**psmd3.L – 26S proteasome non-ATPase regulatory subunit 3 in Xenopus laevis [A0A1L8ERX0]**

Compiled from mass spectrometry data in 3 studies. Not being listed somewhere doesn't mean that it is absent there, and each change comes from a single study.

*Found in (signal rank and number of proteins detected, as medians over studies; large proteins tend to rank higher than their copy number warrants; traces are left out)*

• oocytes — no. 590 of 5100 (1 study)
• animal cap blastomeres — no. 400 of 740 (1 study)

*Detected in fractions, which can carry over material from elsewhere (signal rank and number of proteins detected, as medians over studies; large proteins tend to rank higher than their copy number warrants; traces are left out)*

• egg extract, sucrose gradient fraction — no. 120 of 2000 (1 study)